**Ubiquitination sites in seiv9 mutant Arabidopsis seedlings carrying inducible VND7 after dexamethasone versus mock**

seiv9 is a dominant EMS mutant with a point mutation in UBIQUITIN-SPECIFIC PROTEASE1, a deubiquitinating enzyme. It was isolated as a suppressor of the ectopic xylem vessel differentiation that dexamethasone normally triggers in seedlings carrying the inducible VND7-VP16-GR fusion. Ten-day-old mutant seedlings were treated for 6 h with 10 µM dexamethasone or DMSO, and ubiquitinated peptides were enriched with an antibody against the diglycine remnant on modified lysines.

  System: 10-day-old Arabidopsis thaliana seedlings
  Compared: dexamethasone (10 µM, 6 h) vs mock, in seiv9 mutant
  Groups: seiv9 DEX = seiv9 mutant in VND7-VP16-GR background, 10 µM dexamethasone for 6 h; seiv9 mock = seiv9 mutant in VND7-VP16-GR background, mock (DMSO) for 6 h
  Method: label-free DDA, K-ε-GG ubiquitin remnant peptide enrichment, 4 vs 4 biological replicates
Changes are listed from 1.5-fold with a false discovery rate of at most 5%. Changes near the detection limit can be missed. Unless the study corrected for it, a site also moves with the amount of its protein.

Of 2117 ubiquitination (K-ε-GG) sites tested, 2 were higher and 1 lower in “seiv9 DEX” than in “seiv9 mock”.

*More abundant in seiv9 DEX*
  HMT-1 K113 (Homocysteine S-methyltransferase 1) [Q9SDL7] | 13×
  NAC083 K202 (NAC domain-containing protein 83) [Q9FY93] | 2.5×

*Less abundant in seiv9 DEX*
  At3g62550 K5 (Adenine nucleotide alpha hydrolases-like superfamily protein) [AT3G62550] | 2.4×

Very few sites respond to VND7 induction in this suppressor background. One of them is homocysteine S-methyltransferase 1, whose K113 site also rises strongly in the non-mutant inducible line. Another is NAC083, a NAC transcription factor known to interact with VND7 and restrain its activity.